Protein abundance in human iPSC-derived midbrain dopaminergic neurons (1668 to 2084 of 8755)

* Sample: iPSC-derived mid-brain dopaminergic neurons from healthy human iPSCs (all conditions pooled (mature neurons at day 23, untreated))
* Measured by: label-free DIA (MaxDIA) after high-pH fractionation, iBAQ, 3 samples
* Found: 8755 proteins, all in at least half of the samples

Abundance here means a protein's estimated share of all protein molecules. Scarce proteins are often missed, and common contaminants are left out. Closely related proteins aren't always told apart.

rank	symbol	share (ppm)
1668	OARD1	87
1669	LRRC4B	87
1670	EXOSC2	86
1671	SNX3	86
1672	FNBP1L	86
1673	ATXN2L	86
1674	LRRC57	86
1675	GSR	86
1676	LIPA	86
1677	BCAT2	86
1678	AMZ2	86
1679	NUP93	86
1680	SF3A1	86
1681	KLC2	86
1682	NPC2	86
1683	UBA5	85
1684	SEC24C	85
1685	MORC3	85
1686	CEP170	85
1687	KGD4	85
1688	CADM4	85
1689	A0A1W2PNV4	85
1690	LY6H	85
1691	CYC1	85
1692	EXOC7	85
1693	EIF3M	85
1694	ITPA	85
1695	HCFC1	85
1696	SEC23A	85
1697	PSMD9	85
1698	ABRACL	85
1699	MRPS9	85
1700	KRT18	85
1701	ZNHIT2	85
1702	NCSTN	85
1703	CBR1	85
1704	KBTBD11	85
1705	DYRK1A	85
1706	TIMM23/TIMM23B	85
1707	AMIGO1	85
1708	ERC1	85
1709	MMAB	85
1710	CPNE3	84
1711	LPCAT3	84
1712	IFT27	84
1713	FLOT2	84
1714	SYT2	84
1715	NOVA2	84
1716	SMARCD1	84
1717	SHTN1	84
1718	GDAP1	84
1719	UBA3	84
1720	PRKCA	84
1721	CRK	83
1722	PPM1A	83
1723	SULF1	83
1724	TMEM11	83
1725	CASK	83
1726	UBE2H	83
1727	RMDN3	83
1728	SULT4A1	83
1729	CSNK1A1	83
1730	SYNCRIP	83
1731	PLEC	83
1732	LAMP1	83
1733	NUP58	83
1734	DMAC2L	83
1735	TMEM97	83
1736	HOMER3	83
1737	EPRS1	83
1738	STRN4	83
1739	NIPSNAP3B	83
1740	THRAP3	83
1741	SEC24A	83
1742	MOGS	83
1743	SKIC2	82
1744	PCYOX1L	82
1745	GIT1	82
1746	SEC23IP	82
1747	HAGH	82
1748	PSPH	82
1749	PSMC4	82
1750	ACO1	82
1751	PGAP1	82
1752	GPAA1	82
1753	SON	82
1754	TARBP2	82
1755	PDLIM4	82
1756	MRPL11	82
1757	MED22	82
1758	UGDH	82
1759	LGALS3BP	82
1760	NDUFS2	82
1761	TM9SF4	82
1762	RABL3	82
1763	TDG	81
1764	ACACA	81
1765	ANXA1	81
1766	NDUFS5	81
1767	MYO18A	81
1768	USO1	81
1769	SRPK2	81
1770	ERG28	81
1771	CAPNS1	81
1772	AP1B1	81
1773	RAB39B	81
1774	EMC1	81
1775	NUDT2	81
1776	TMED2	81
1777	AGPS	81
1778	CRAT	81
1779	FAM177A1	81
1780	CD276	81
1781	CDK5	81
1782	ACADSB	81
1783	SRPRB	81
1784	YIF1B	81
1785	MYO6	80
1786	NIT1	80
1787	PTPN11	80
1788	ENAH	80
1789	DNAJC10	80
1790	EIF2A	80
1791	PPID	80
1792	SMC1A	80
1793	ATP6AP2	80
1794	STAMBPL1	80
1795	COX7A2L	80
1796	HDAC6	80
1797	ASCC1	80
1798	CTC1	80
1799	ALCAM	80
1800	TBRG4	80
1801	GRK2	80
1802	STAU1	80
1803	ACVR2A	80
1804	TMED9	80
1805	TIMM50	80
1806	SAP18	80
1807	LYRM1	80
1808	GUK1	80
1809	CIP2A	80
1810	ATP5IF1	79
1811	BRMS1L	79
1812	PNP	79
1813	MLEC	79
1814	TMEM263	79
1815	ANXA7	79
1816	B4DLN1	79
1817	ABRAXAS2	79
1818	MRPL16	79
1819	HMGCL	79
1820	CLCN4	79
1821	CSTF2	79
1822	EPHB2	79
1823	CTNND1	79
1824	MRPS26	79
1825	AGPAT4	79
1826	SNAPIN	79
1827	RAB3D	78
1828	CDV3	78
1829	BCAS2	78
1830	KIF21B	78
1831	GMPPB	78
1832	GORASP2	78
1833	ERP44	78
1834	GPD2	78
1835	AFAP1	78
1836	ZYX	78
1837	DDX41	78
1838	CHMP6	78
1839	PURA	78
1840	ADK	78
1841	SH3PXD2B	78
1842	AFDN	78
1843	NDUFS8	78
1844	PIGS	78
1845	MMAA	78
1846	ACAA2	78
1847	SNX4	78
1848	LCLAT1	78
1849	WDR18	77
1850	LTA4H	77
1851	KYAT3	77
1852	MTREX	77
1853	VAC14	77
1854	SEPHS1	77
1855	ICA1	77
1856	DCLK2	77
1857	TMSB10	77
1858	HSPA4L	77
1859	EPN1	77
1860	SMG1	77
1861	NANOS1	77
1862	ISOC1	77
1863	SAMHD1	77
1864	ACAD8	77
1865	MRPL17	77
1866	TTC9B	77
1867	AMPH	77
1868	P2RX3	77
1869	TRIR	77
1870	GHITM	77
1871	MACROD1	77
1872	NDUFB9	77
1873	PPCS	77
1874	VPS36	77
1875	CPE	77
1876	TRUB1	77
1877	SLC3A2	77
1878	SDHB	77
1879	CLASP2	77
1880	RAB6B	76
1881	TNKS1BP1	76
1882	ARHGEF7	76
1883	SMU1	76
1884	EPB41L3	76
1885	ALDH3A2	76
1886	TIPRL	76
1887	MAP4K4	76
1888	UBE2Q1	76
1889	CASP3	76
1890	NFASC	76
1891	PTBP1	76
1892	SELENOT	76
1893	IFRD1	76
1894	TRNT1	76
1895	MRPS7	76
1896	MRPL9	76
1897	ASRGL1	76
1898	RALYL	76
1899	RTN3	76
1900	FTO	75
1901	RANBP3	75
1902	GRIPAP1	75
1903	CSTF1	75
1904	LMNA	75
1905	OGFR	75
1906	AIMP1	75
1907	ZFR	75
1908	SNRPGP15/SNRPG	75
1909	FUBP3	75
1910	PAK1	75
1911	FUCA1	75
1912	NASP	75
1913	CTBP2	75
1914	CNTFR	75
1915	PUDP	75
1916	EPB41L1	75
1917	CUL1	75
1918	TCAF1	75
1919	GSKIP	75
1920	SLIT1	74
1921	ALYREF	74
1922	ANK2	74
1923	RALA	74
1924	WARS1	74
1925	RAMAC/RAMACL	74
1926	EBP	74
1927	FNBP4	74
1928	DDX47	74
1929	PTPA	74
1930	RTCA	74
1931	PTGES2	74
1932	SF3B2	74
1933	DNM3	74
1934	MPC2	74
1935	MAP4	74
1936	IPO7	74
1937	FECH	74
1938	GSN	73
1939	SPRYD4	73
1940	SCAMP1	73
1941	RAB28	73
1942	FXR2	73
1943	KHDRBS2	73
1944	KRT8	73
1945	HPRT1	73
1946	MRPS25	73
1947	BCS1L	73
1948	H3BN98	73
1949	CAMK2B	73
1950	EVL	73
1951	UPF1	73
1952	L1RE1	73
1953	SRCIN1	73
1954	GALC	73
1955	SNX15	73
1956	HSPA13	73
1957	CAMKK1	73
1958	RCC1	73
1959	TMEM106B	73
1960	PEX14	73
1961	NMT1	73
1962	PANK4	73
1963	CRYZ	73
1964	EIF4E	73
1965	NUMBL	73
1966	AP1G1	73
1967	DUT	73
1968	NDUFB11	73
1969	PQBP1	73
1970	NUDT11	72
1971	COCH	72
1972	FADS1	72
1973	REM2	72
1974	MRPS5	72
1975	TUBB1	72
1976	FAM114A1	72
1977	SRSF11	72
1978	MAGT1	72
1979	OPTN	72
1980	NKIRAS2	72
1981	FKBP9	72
1982	PPOX	72
1983	COG1	72
1984	NUFIP2	72
1985	HUWE1	72
1986	CHAMP1	72
1987	CAMKV	72
1988	DTX3	72
1989	ARHGAP1	72
1990	TCERG1	72
1991	SACM1L	72
1992	PGM3	72
1993	ACAD9	72
1994	BECN1	72
1995	FLNB	72
1996	COX6B1	71
1997	IK	71
1998	PGP	71
1999	DHRS13	71
2000	VPS26B	71
2001	RAB3GAP2	71
2002	RAP2C	71
2003	DCTN6	71
2004	LYRM4	71
2005	NEGR1	71
2006	EEA1	71
2007	RDH13	71
2008	RAB8B	71
2009	ENOPH1	71
2010	PRPF4	71
2011	SNW1	71
2012	EXOSC4	71
2013	SNX1	71
2014	MRPL49	71
2015	AP3M1	71
2016	BAG6	71
2017	BOLA2	71
2018	CCS	70
2019	MAX	70
2020	NDUFAF3	70
2021	GPM6B	70
2022	IQCF3	70
2023	PPP3CA	70
2024	NOP53	70
2025	ERAP1	70
2026	SYT7	70
2027	SPON1	70
2028	RAB9A	70
2029	NPTN	70
2030	FKBP8	70
2031	HSD17B11	70
2032	CA2	70
2033	CHMP4B	70
2034	CPT2	70
2035	GPD1L	70
2036	LDB1	70
2037	EIF1B	70
2038	EDC4	70
2039	SRSF5	70
2040	CNN2	70
2041	RFC4	69
2042	PORCN	69
2043	OGDH	69
2044	NXF1	69
2045	SUMF2	69
2046	RCC2	69
2047	PREPL	69
2048	RP2	69
2049	PMM2	69
2050	NAA50	69
2051	GMPS	69
2052	CD81	69
2053	SDHA	69
2054	GDAP2	69
2055	ADAR	69
2056	MTX2	69
2057	WBP11	69
2058	KIF3A	69
2059	TXLNA	69
2060	DDX42	69
2061	RABEP1	69
2062	PRPSAP2	69
2063	KRAS	69
2064	GSK3A	69
2065	MDP1	69
2066	LIMA1	69
2067	CELF2	69
2068	CNOT1	69
2069	BUD31	69
2070	EPHX1	69
2071	MRPL33	69
2072	PRKAA1	69
2073	PPM1B	69
2074	DIP2B	68
2075	CADM1	68
2076	WASL	68
2077	SLC25A6	68
2078	EFHD2	68
2079	GALNT2	68
2080	MARK2	68
2081	NDUFC1	68
2082	ARMT1	68
2083	USP7	68
2084	KTN1	68